**CRYM – Ketimine reductase mu-crystallin, Homo sapiens**

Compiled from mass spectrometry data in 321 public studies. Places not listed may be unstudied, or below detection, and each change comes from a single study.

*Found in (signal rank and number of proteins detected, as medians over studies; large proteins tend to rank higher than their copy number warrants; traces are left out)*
germinal vesicle oocytes [#25 of 6000 (1 study)]
2-cell embryo [#32 of 6100 (1 study)]
blastocyst [#50 of 5800 (1 study)]
retina [#80 of 4100 (2 studies, 47 to 110)]
neural retina [#39 of 810 (1 study)]
substantia nigra [#91 of 3200 (4 studies, 47 to 180)]
cerebral cortex [#130 of 4600 (6 studies, 32 to 660)]
dorsal subventricular zone [#61 of 770 (1 study)]
meninges [#110 of 2400 (1 study)]
middle temporal gyrus [#140 of 3200 (1 study)]
MDA-MB-415 cells [#160 of 4000 (1 study)]
perirhinal cortex [#180 of 4900 (1 study)]
cerebellum [#160 of 3700 (5 studies, 110 to 290)]
left ventricle [#190 of 5000 (5 studies, 160 to 270)]
right ventricle myocardium [#150 of 2600 (1 study)]
entorhinal cortex [#200 of 4800 (1 study)]
amygdala [#120 of 1700 (1 study)]
oocytes [#130 of 1900 (1 study)]
heart left ventricle [#180 of 3100 (5 studies, 170 to 340)]
left atrium [#240 of 5300 (1 study)]
sensorimotor cortex [#200 of 3200 (1 study)]
CA1 region of hippocampus [#270 of 5300 (1 study)]
prefrontal cortex [#150 of 1600 (3 studies, 140 to 280)]
temporal cortex [#260 of 4800 (2 studies, 160 to 360)]
temporal lobe [#230 of 3800 (1 study)]
hippocampus [#250 of 4100 (4 studies, 220 to 300)]
frontal cortex [#240 of 3500 (6 studies, 100 to 440)]
left ventricle myocardium [#210 of 2700 (3 studies, 88 to 320)]
subplate [#120 of 830 (1 study)]
olfactory bulb [#220 of 3000 (2 studies, 190 to 260)]
striatum [#120 of 840 (1 study)]
right atrium [#310 of 5200 (2 studies, 200 to 410)]
dorsolateral prefrontal cortex [#230 of 2800 (1 study)]
epiretinal membrane [#150 of 1200 (1 study)]
brain [#250 of 3200 (6 studies, 120 to 570)]
right atrial appendage [#290 of 3900 (1 study)]
parietal cortex [#290 of 3700 (1 study)]
kidney tubulointerstitium [#400 of 6800 (1 study)]
heart [#260 of 2800 (5 studies, 180 to 410)]
dentate gyrus [#350 of 4900 (1 study)]
interventricular septum [#380 of 5400 (1 study)]
white matter [#240 of 2000 (6 studies, 120 to 550)]
MFM223 and MDA-MB-231 cells [#480 of 6900 (1 study)]
motor cortex [#320 of 3000 (1 study)]
inner limiting membrane [#150 of 670 (1 study)]
hippocampal graft (Homo sapiens with Mus musculus) [#530 of 7600 (1 study)]
brainstem [#390 of 4000 (1 study)]
kidney tubules [#440 of 5000 (1 study)]
premotor cortex [#400 of 3700 (1 study)]
myocardium [#370 of 2800 (1 study)]
brain parenchyma [#170 of 570 (1 study)]
occipital cortex [#540 of 3800 (1 study)]
upper respiratory tract swabs (Homo sapiens with Severe acute respiratory syndrome coronavirus 2) [#320 of 1200 (1 study)]
lateral ganglionic eminence [#260 of 770 (1 study)]
cerebellar cortex [#320 of 1100 (2 studies, 260 to 380)]
honeycomb cyst airway [#580 of 3500 (1 study)]
nasal secretions [#360 of 1400 (1 study)]
ocular surface [#390 of 1600 (1 study)]
kidney cortex [#770 of 4600 (2 studies, 400 to 1100)]
kidney [#630 of 3000 (9 studies, middle half 350 to 800)]
skeletal muscle [#720 of 3100 (6 studies, 500 to 2100)]
medial ganglionic eminence [#370 of 760 (1 study)]
prostate [#930 of 4700 (2 studies, 890 to 960)]
brain capillary [#270 of 390 (1 study)]
glioblastoma tumor [#780 of 3100 (1 study)]
nasal mucosa [#890 of 4000 (1 study)]
Purkinje cells [#830 of 3400 (1 study)]
tear fluid [#760 of 2700 (6 studies, 510 to 890)]
primary hepatocytes [#1100 of 4900 (3 studies, 920 to 1600)]
semen [#540 of 1300 (2 studies, 440 to 640)]
small airway [#780 of 2600 (1 study)]
tubulointerstitium [#550 of 1300 (1 study)]
left atrial appendage [#720 of 2200 (1 study)]
urinary bladder [#1200 of 4600 (1 study)]
cerebrospinal fluid [#600 of 1200 (4 studies, 290 to 860)]
hepatocyte spheroids [#990 of 3200 (3 studies, 920 to 1000)]
medulla oblongata [#950 of 2900 (1 study)]
nasal epithelium ALI culture (Homo sapiens with Severe acute respiratory syndrome coronavirus 2) [#1200 of 4300 (1 study)]
kidney organoids [#1000 of 3500 (1 study)]
bile [#800 of 2000 (2 studies, 550 to 1100)]
sperm [#1100 of 4000 (7 studies, 590 to 2100)]
glioblastoma [#1200 of 4300 (2 studies, 810 to 1600)]
skeletal muscle fibers [#910 of 2400 (2 studies, 560 to 1300)]
high-grade glioma [#1100 of 3500 (2 studies, 1000 to 1200)]
nasal epithelium ALI culture [#1300 of 4300 (1 study)]
bronchoalveolar lavage fluid [#860 of 2000 (3 studies, 500 to 1100)]
LGG275 astrocytoma cells [#1500 of 5300 (1 study)]
IGROV1 cells [#1500 of 5200 (1 study)]
Caki-2 cells [#1200 of 3300 (1 study)]
liver [#1500 of 4700 (19 studies, middle half 1400 to 1800)]
olfactory mucosa [#1300 of 3300 (1 study)]
liver spheroids [#1800 of 5900 (1 study)]
frontal lobe [#1300 of 3000 (1 study)]
mitral valve [#1300 of 3000 (1 study)]
colon goblet cells [#2000 of 6800 (1 study)]
cerebral organoids [#1900 of 5700 (6 studies, 600 to 4400)]
urine [#1200 of 2200 (5 studies, 1000 to 1500)]
hepatic progenitor cells [#1500 of 3400 (1 study)]
ovarian clear cell carcinoma cells [#2100 of 6100 (1 study)]
hepatocytes [#1700 of 3500 (7 studies, 1100 to 3300)]
metastatic pancreatic ductal adenocarcinoma tumor [#2300 of 7000 (1 study)]
colon [#1900 of 4300 (4 studies, 350 to 3000)]
midbrain organoids [#2200 of 6300 (1 study)]
differentiated neural progenitor cells [#2200 of 5900 (1 study)]
BT-474 cells [#2300 of 6100 (3 studies, 1800 to 4000)]
pancreatic neuroendocrine neoplasm [#2400 of 7000 (1 study)]
renal proximal tubular epithelial cells [#2500 of 7500 (1 study)]
hESC-derived organoids [#2500 of 7200 (1 study)]
renal proximal tubular epithelial cells (Homo sapiens with BK polyomavirus) [#2600 of 7500 (1 study)]
bone marrow plasma cells [#1600 of 2800 (1 study)]
JHOC-5 cells [#2500 of 6900 (2 studies)]
BT-20 cells [#1900 of 4000 (1 study)]
colorectal adenoma [#2300 of 5200 (2 studies, 2000 to 2500)]
lung [#3000 of 8800 (3 studies, 1900 to 3400)]
HepaRG cells [#1600 of 2400 (1 study)]
GP2d cells [#2700 of 6700 (1 study)]
pancreas [#2700 of 6300 (2 studies, 2000 to 3400)]
prostate cancer organoids [#3100 of 7100 (1 study)]
hepatocyte-like cells [#2100 of 3300 (1 study)]
chronic lymphocytic leukemia cells [#2000 of 3000 (1 study)]
teratoma [#2200 of 3400 (1 study)]
SET-2 cells [#2900 of 5900 (1 study)]
prostate cancer cells [#3800 of 9600 (1 study)]
A549 cells [#3500 of 8000 (4 studies, 2400 to 5700)]
skin [#2600 of 4500 (2 studies, 2500 to 2800)]
kidney tubular epithelial cells [#3900 of 9200 (1 study)]
anterior lens capsule [#3000 of 5500 (1 study)]
HAP1 cells [#3600 of 7600 (5 studies, 1600 to 3700)]
induced neurons [#3400 of 6500 (2 studies, 2000 to 4900)]
transplanted colon organoids [#3600 of 6700 (1 study)]
HEL92.1.7 cells [#3300 of 5800 (1 study)]
colon mucosa [#3100 of 4900 (1 study)]
colorectal tumor [#3600 of 6100 (3 studies, 2200 to 3900)]
iPSC-derived cardiomyocytes [#4200 of 8600 (2 studies, 4100 to 4400)]
iPSC-derived midbrain progenitor cells [#3800 of 6700 (1 study)]
induced pluripotent stem cells [#4200 of 7900 (10 studies, middle half 3800 to 4500)]
lung tumor [#3900 of 6800 (2 studies, 3400 to 4400)]
intestinal organoid monolayers (Homo sapiens with microbial community) [#3800 of 6300 (1 study)]
lentoid bodies [#4500 of 8700 (1 study)]
stem cell-derived cerebral organoids [#3600 of 5600 (1 study)]
embryonic stem cells [#4100 of 7200 (3 studies, 2700 to 4600)]
mammary xenograft tumor (Homo sapiens with Mus musculus) [#4400 of 8100 (1 study)]
LNCaP cells [#3800 of 6000 (1 study)]
VL-17A cells [#3900 of 6100 (1 study)]
HCT116 cells [#4100 of 6700 (4 studies, 2100 to 5300)]
HepG2 cells [#4100 of 6700 (3 studies, 1100 to 5100)]
telencephalic organoids [#4000 of 5900 (1 study)]
soleus muscle [#4000 of 5800 (1 study)]
induced hepatocytes [#4000 of 5900 (1 study)]
skin tumor [#4300 of 6500 (1 study)]
HEK293 cells [#4500 of 7100 (1 study)]
iPSC-derived retinal pigment epithelium [#4800 of 7600 (1 study)]
SH-SY5Y cells [#5000 of 8200 (2 studies, 3700 to 6400)]
A549 cells (Homo sapiens with Influenza A virus) [#5200 of 8800 (2 studies, 4900 to 5600)]
embryoid bodies [#5600 of 9500 (1 study)]
trophectoderm-like cells [#5400 of 8600 (1 study)]
colon organoids [#5200 of 7500 (1 study)]
MDA-MB-231 cells [#6000 of 9400 (1 study)]
foreskin fibroblasts [#6100 of 9000 (1 study)]

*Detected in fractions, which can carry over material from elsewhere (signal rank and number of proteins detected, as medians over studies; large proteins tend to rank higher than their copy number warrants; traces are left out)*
frontal cortex, high-speed pellet [#28 of 1100 (1 study)]
retina, lysis buffer extract [#64 of 4400 (1 study)]
retina, RIPA buffer extract [#96 of 4600 (1 study)]
hippocampus, lysis buffer extract [#110 of 4300 (1 study)]
substantia nigra, synaptosomes [#64 of 1100 (1 study)]
caudate nucleus, extracellular vesicles [#87 of 840 (1 study)]
hippocampus, RIPA buffer extract [#200 of 4200 (1 study)]
retina, extracellular vesicles [#120 of 1300 (1 study)]
brain, total lysate [#120 of 1100 (1 study)]
hippocampus, extracellular vesicles [#110 of 870 (1 study)]
brain, extracellular vesicles [#220 of 2400 (2 studies, 150 to 290)]
substantia nigra, neuromelanin granules [#190 of 1800 (1 study)]
seminal plasma, extracellular vesicles [#220 of 2200 (1 study)]
prefrontal cortex, extracellular vesicles [#150 of 820 (1 study)]
cerebral cortex, synaptoneurosomes [#390 of 5400 (1 study)]
frontal cortex, sarkosyl-insoluble fraction [#280 of 2100 (1 study)]
Brodmann area 39 cortex, sarkosyl-insoluble fraction [#210 of 1200 (1 study)]
prefrontal cortex, large extracellular vesicles [#210 of 1100 (1 study)]
frontal cortex, aggregate-depleted supernatant [#260 of 1500 (1 study)]
white matter, extracellular vesicles [#420 of 3500 (1 study)]
cerebral cortex, insoluble fraction [#250 of 1200 (1 study)]
angular gyrus, Sarkosyl-soluble fraction [#460 of 4000 (1 study)]
brain, sarkosyl-insoluble fraction [#370 of 2500 (1 study)]
fetal cortex cerebroids, soluble ECM fraction [#470 of 2800 (1 study)]
fetal cortex cerebroids, cellular CHAPS-soluble fraction [#490 of 2700 (1 study)]
cerebral cortex, sarkosyl-insoluble fraction [#410 of 1800 (1 study)]
brain, extracellular matrix [#350 of 1200 (1 study)]
urine, extracellular vesicles [#470 of 2200 (4 studies, 280 to 820)]
brain white matter, myelin [#690 of 4600 (1 study)]
spinal cord, synaptoneurosomes [#920 of 5500 (1 study)]
cerebral cortex, microvessels [#1100 of 6100 (1 study)]
angular gyrus, sarkosyl-insoluble fraction [#1700 of 7500 (1 study)]

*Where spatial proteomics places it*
cytosol [NCI-H727 cells]

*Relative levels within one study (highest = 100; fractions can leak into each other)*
HCC1419 cells 100, BT-20 cells 11, CAL-51 cells 10, MDA-MB-157 cells 10, down to SUM149PT cells 8
embryonic stem cells 100, embryoid bodies 79, foreskin fibroblasts 42
MDA-MB-415 cells 100, BT-20 cells 3, MCF7 cells 1
SET-2 cells 100, HEL92.1.7 cells 70, UT-7 cells 38
COG-LL-356h cells 100, Kasumi-2 cells 93, CCRF-SB cells 77, RCH-ACV cells 29, down to BE-13 cells 6
cerebral cortex 100, dorsal subventricular zone 58, subplate 21, striatum 21, down to medial ganglionic eminence 7
HLF cells 100, HLE cells 86, PLC/PRF/5 cells 62, HuH-1 cells 34, down to HepG2 cells 4
HLF cells 100, HLE cells 86, PLC/PRF/5 cells 62, HuH-1 cells 34, down to PH5CM-LTb1 cells 3
IGROV1 cells 100, JHOC-5 cells 51

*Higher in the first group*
human 22Rv1 prostate cancer cells vs human RWPE-1 benign prostate epithelial cells | 22Rv1 prostate cancer cells vs benign RWPE-1 cells, both in MEM | quantified only in 22Rv1 (n=3)
10-week cortical organoids differentiated from human induced pluripotent stem cells vs human induced pluripotent stem cells (UCLiOO017-A-1 line) | cortical organoids (IDMA medium) vs undifferentiated iPSCs | 16x (n=3)
10-week cortical organoids differentiated from human induced pluripotent stem cells vs human induced pluripotent stem cells (UCLiOO017-A-1 line) | cortical organoids (BrainPhys medium) vs undifferentiated iPSCs | 13x (n=3)
human HAP1 cells | USP18 knockout vs wild type, both treated with IFN | 4.2x (n=3)
human HAP1 cells | IFNα2a vs untreated, in USP18 knockout | 2.3x (n=3)
human HEK293T cells | chronic heat stress 39 °C for 4 days vs 37 °C, Hsp90β knockout | 2.2x (n=3)
hepatic progenitor cells (day 9 of differentiation) derived from human embryonic stem cells | HNF4A DNA-binding domain deletion vs wild type, at day 9 | 1.7x (n=4)
hepatic progenitor cells (day 9 of differentiation) derived from human embryonic stem cells | HNF4A SUMO consensus motif mutant (K365R, D367A) vs wild type, at day 9 | 2x (n=4)
3D spheroids of primary human hepatocytes | elafibranor (5x Cmax, 7 days) vs DMSO vehicle | 1.6x (n=5)
human imBMEP-A immortalized bone marrow erythroid progenitor cells | day 7 vs day 0 of differentiation | 13x (n=8)
induced hepatocytes differentiated from human iPSCs in culture vs human induced pluripotent stem cells | induced hepatocytes vs iPSCs, both control | 2.1x (n=5)
human induced pluripotent stem cells 201B7 vs human dermal fibroblasts HDF1388 in culture | iPSC 201B7 vs parental dermal fibroblasts | quantified only in iPSC (n=3)
human iPSC-derived cardiomyocytes | day 60 vs day 5 of maturation, wild type | 4.7x (n=3)
human iPSC-derived cardiomyocytes | day 60 vs day 5 of maturation, cTnC D65A mutant | 13x (n=3)
human jejunal enteroids derived from adult stem cells | basal-out suspension culture vs Matrigel culture, both in differentiation medium for 6 days | 4.4x (n=4)
human jejunal enteroids derived from adult stem cells | apical-out suspension culture vs Matrigel culture, both in differentiation medium for 6 days | 4.6x (n=4)
airway cells laser-microdissected from human lung tissue sections | fibrotic honeycomb airways vs non-fibrotic control airways | 1.9x (n=6)
human MCF7 breast cancer cells | tamoxifen-resistant (TAMR) vs parental, both serum-starved and unstimulated | quantified only in TAMR 0 min (n=3)
human MCF7 breast cancer cells | tamoxifen-resistant (TAMR) cells with 4-hydroxytamoxifen vs parental cells in normal medium | quantified only in TAMR (n=3)
human OCI-Ly18 diffuse large B cell lymphoma cells | DOT1L inhibitor plus EZH2 inhibitor vs DMSO | quantified only in Combination (n=4)
human ReNcell neural stem cells differentiated into neurons | day 3 vs day 0 of neuronal induction, 2D culture | 4x (n=2)
human ReNcell neural stem cells differentiated into neurons | day 8 vs day 0 of neuronal induction, 2D culture | 4.6x (n=2)
human ReNcell neural stem cells differentiated into neurons | day 18 vs day 0 of neuronal induction, 2D culture | 7.1x (n=2)
human ReNcell neural stem cells differentiated into neurons | day 3 vs day 0 of neuronal induction, 3D culture | 2.5x (n=2); this study has 2 more such comparisons
human induced pluripotent stem cell-derived retinal pigment epithelium monolayers | 12 h after enzymatic dissociation vs undissociated monolayer | 1.5x (n=3)
human SH-SY5Y neuroblastoma cells | FT671 vs DMSO, undifferentiated | 3.8x (n=3)
intact dorsal forebrain-enriched telencephalic organoids grown from human H9 embryonic stem cells | day 60 vs day 40 | 1.4x (n=3)
intact dorsal forebrain-enriched telencephalic organoids grown from human H9 embryonic stem cells | day 90 vs day 60 | 2.1x (n=3)
post-mortem middle temporal lobe grey matter from human donors | early-onset Alzheimer's disease vs age-matched cognitively unimpaired younger controls | 1.5x (n=11)

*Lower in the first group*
human A549 lung epithelial cells carrying an ISG15-promoter Renilla reporter (AIR cells) | IFN-beta deltaS13 10x vs mock | 1.7x (n=3)
human Calu-3 lung adenocarcinoma cells | ancestral SARS-CoV-2 (3 days) vs not infected | 1.3x (n=3)
human Calu-3 lung adenocarcinoma cells | alpha variant SARS-CoV-2 (3 days) vs not infected | 1.4x (n=3)
human Calu-3 lung adenocarcinoma cells | ancestral SARS-CoV-2 (7 days) vs UV-inactivated ancestral virus | 1.8x (n=3)
human Calu-3 lung adenocarcinoma cells | ancestral SARS-CoV-2 (7 days) vs not infected | 1.8x (n=3)
human Calu-3 lung adenocarcinoma cells | alpha variant SARS-CoV-2 (7 days) vs not infected | 2.4x (n=3)
primary chronic lymphocytic leukemia B cells from peripheral blood of patients, cultured ex vivo | 48 h after BCR stimulation vs before stimulation | 2x (n=6)
primary chronic lymphocytic leukemia B cells from peripheral blood of patients, cultured ex vivo | 96 h after BCR stimulation vs before stimulation | 7.2x (n=6)
embryoid bodies differentiated from human hi12 iPSCs vs human hi12 induced pluripotent stem cells | embryoid bodies vs iPSCs | 2x (n=3)
frontal cortex tissue homogenates from human donors | cerebral amyloid angiopathy vs non-demented controls (Braak 0-3) | 1.7x (n=5)
human HCT116 colorectal cancer cells | BRG1 knockout after 8 months vs early time point | 1.5x (n=2)
human HEK293T cells | chronic heat stress 39 °C for 1 day vs 37 °C, wild type | 4.6x (n=3)
human HEK293T cells | chronic heat stress 39 °C for 1 day vs 37 °C, Hsp90α knockout | 2x (n=3)
human HEK293T cells | chronic heat stress 39 °C for 4 days vs 37 °C, Hsp90α knockout | 1.8x (n=3)
3D spheroids of primary human hepatocytes | serum-free substitute vs fetal bovine serum at seeding, 1 week culture | 4x (n=4)
3D spheroids of primary human hepatocytes | serum-free substitute vs fetal bovine serum at seeding, 2 weeks culture | 2.9x (n=4)
3D spheroids of primary human hepatocytes | serum-free substitute vs fetal bovine serum at seeding, 3 weeks culture | 2.9x (n=4)
human Huh7 cells | 10 µM DUBTAC A1 (48 h) vs DMSO | 3.3x (n=3)
H9 human embryonic stem cells differentiating into induced neurons by NGN2 induction | day 4 vs day 0 of neuronal differentiation | 1.9x (n=2)
H9 human embryonic stem cells differentiating into induced neurons by NGN2 induction | day 6 vs day 0 of neuronal differentiation | 3.2x (n=2)
H9 human embryonic stem cells differentiating into induced neurons by NGN2 induction | day 8 vs day 0 of neuronal differentiation | 3.8x (n=2)
H9 human embryonic stem cells differentiating into induced neurons by NGN2 induction | day 10 vs day 0 of neuronal differentiation | 4.5x (n=2)
H9 human embryonic stem cells differentiating into induced neurons by NGN2 induction | day 12 vs day 0 of neuronal differentiation | 6x (n=2)
human iPSC-derived cells carrying doxycycline-inducible NGN2, cultured feeder-free | day 7 of neuronal induction vs undifferentiated iPSCs | 4x (n=3)
human iPSC-derived cells carrying doxycycline-inducible NGN2, cultured feeder-free | day 14 of neuronal induction vs undifferentiated iPSCs | quantified only in iPSC (n=3)
human iPSC-derived endothelial cells vs human induced pluripotent stem cells | iPSC-derived endothelial cells (day 21) vs undifferentiated iPSCs | quantified only in iPSC (n=3)
human induced pluripotent stem cells differentiated into keratinocytes in culture | day 17 of differentiation vs day 0 | quantified only in Day 0 (n=5)
human KOLF2.1J iPSCs differentiated into neurons in culture | day 3 of neuronal differentiation vs undifferentiated iPSCs | quantified only in day 0 (n=5)
human KOLF2.1J iPSCs differentiated into neurons in culture | day 7 of neuronal differentiation vs undifferentiated iPSCs | quantified only in day 0 (n=5)
human KOLF2.1J iPSCs differentiated into neurons in culture | day 14 of neuronal differentiation vs undifferentiated iPSCs | quantified only in day 0 (n=5)
human KOLF2.1J iPSCs differentiated into neurons in culture | day 21 of neuronal differentiation vs undifferentiated iPSCs | quantified only in day 0 (n=5)
human KOLF2.1J iPSCs differentiated into neurons in culture | day 28 of neuronal differentiation vs undifferentiated iPSCs | quantified only in day 0 (n=5)
human Ff-I01 iPSCs differentiated into hepatocyte-like cells in 2D culture | day 4 of differentiation vs day 0 iPSCs | 4x (n=2)
human Ff-I01 iPSCs differentiated into hepatocyte-like cells in 2D culture | day 7 of differentiation vs day 0 iPSCs | 5.5x (n=3)
human Ff-I01 iPSCs differentiated into hepatocyte-like cells in 2D culture | day 9 of differentiation vs day 0 iPSCs | 3.1x (n=3)
human Ff-I01 iPSCs differentiated into hepatocyte-like cells in 2D culture | day 17 of differentiation vs day 0 iPSCs | 1.7x (n=2)
formalin-fixed paraffin-embedded kidney transplant biopsies from patients | polyomavirus BK nephropathy vs stable graft function control | 5x (n=5, technical repeats)
iPSC-derived kidney organoids at day 25 of differentiation | hypoxia (1% O2, 48 h) then 5-day normoxic recovery vs normoxia at day 25 | 1.7x (n=4)
liver tissue from patients with hepatocellular carcinoma | hepatocellular carcinoma tumor vs adjacent non-tumor tissue | 2.8x (n=124)
formalin-fixed paraffin-embedded liver tissue from patients with hepatocellular carcinoma | lymphocyte-rich hepatocellular carcinoma vs adjacent normal tissue | 2.3x (n=13)
immune cell-depleted cell pellets (tumor, hepatocyte and stromal cells) from liver tissue of patients with hepatocellular carcinoma | hepatocellular carcinoma tumor vs adjacent non-tumorous liver | 2.3x (n=29)
RIPA-soluble protein fraction of human liver tissue | severe alcohol-related hepatitis vs healthy liver | 1.9x (n=11)
liver tissue of adults | autoimmune hepatitis vs metabolic dysfunction-associated steatotic liver disease | 1.5x (n=15)
early-stage non-small cell lung cancer tumours | squamous cell carcinoma vs adenocarcinoma | 2.1x (n=32)
early-stage non-small cell lung cancer tumours | large cell carcinoma vs adenocarcinoma | 2.1x (n=22)
human SH-SY5Y neuroblastoma cells | differentiated vs undifferentiated, wild type | 1.8x (n=3)
human SH-SY5Y neuroblastoma cells | heterozygous USP7 knockout vs wild type, undifferentiated | 2.4x (n=3)
human pluripotent stem cells differentiating into cerebral organoids | 4 days vs 0 min of differentiation | 1.6x (n=4)
human naive pluripotent stem cells differentiated in 2D culture toward trophectoderm | 2% DMSO vs N2B27 medium without DMSO | 3.4x

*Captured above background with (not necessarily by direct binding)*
human cerebrospinal fluid peptides in the flow-through of mixed-mode anion exchange glycopeptide enrichment | nanoparticle set B enrichment vs no nanoparticles | 4x (n=2)
anti-FLAG pull-downs from human Huh7 cells expressing FLAG-tagged dengue virus envelope protein | wild-type envelope pull-down vs control pull-down | quantified only in Huh7 WT E (n=3)

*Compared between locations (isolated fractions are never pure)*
extracellular vesicles isolated by density gradient from postmortem brain tissue of individuals with Alzheimer's disease | density fraction 4 (endo-lysosomal-enriched EVs) vs fraction 1 (plasma membrane-enriched EVs) | 2.2x lower (n=8)
extracellular vesicles isolated by density gradient from postmortem brain tissue of individuals with Alzheimer's disease | density fraction 7 (mitochondria-enriched EVs) vs fraction 4 (endo-lysosomal-enriched EVs) | 1.8x lower (n=8)
cortical brain tissue of healthy adult humans | isolated cerebral vessels vs bulk cortical tissue | 8.5x lower (n=4)
Homo sapiens | foreskin fibroblasts vs H9 embryonic stem cells | 2.4x lower (n=3)
Homo sapiens | HLE cells vs PH5CH hepatocytes | 19x higher (n=3)
Homo sapiens | HUVECs vs iPSCs | quantified only in iPSC (n=3)
Homo sapiens prefrontal cortex | large EVs vs small EVs, both from non-demented controls | 4.4x higher (n=3, technical repeats)
Homo sapiens skeletal muscle | type II vs type I fibers, before training | 10x lower (n=12)
formalin-fixed paraffin-embedded mid-gestation human fetal brain tissue (14-16 gestational weeks) | spinal cord vs cerebral cortex | 24x lower (n=6)
Homo sapiens | type 2 vs type 1 fibres, before training | 3.9x lower (n=5)
Homo sapiens white matter | purified myelin vs white matter homogenate | 6.3x lower (n=2)

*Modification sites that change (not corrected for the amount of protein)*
K286 acetylation (Q14894): human HAP1 cells | MS-275 (3 µM, 24 h) vs untreated | 1.5x higher (n=3)
K286 acetylation (Q14894): human HAP1 cells | HDAC3 knockout with catalytically inactive HDAC3 vs wild type | 2.6x lower (n=3)